**FKBP11 – peptidylprolyl isomerase in Equus caballus**

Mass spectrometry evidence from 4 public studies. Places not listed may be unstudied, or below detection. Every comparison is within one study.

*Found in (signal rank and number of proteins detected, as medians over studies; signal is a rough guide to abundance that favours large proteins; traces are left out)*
* endometrium — #120 of 2000 (1 study)
* myofibroblasts — #530 of 3200 (1 study)
* superficial digital flexor tendon — #1300 of 4600 (1 study)
* common digital extensor tendon — #1400 of 3800 (1 study)
* deep digital flexor tendon — #1400 of 3900 (1 study)
* articular cartilage — #1800 of 3000 (1 study)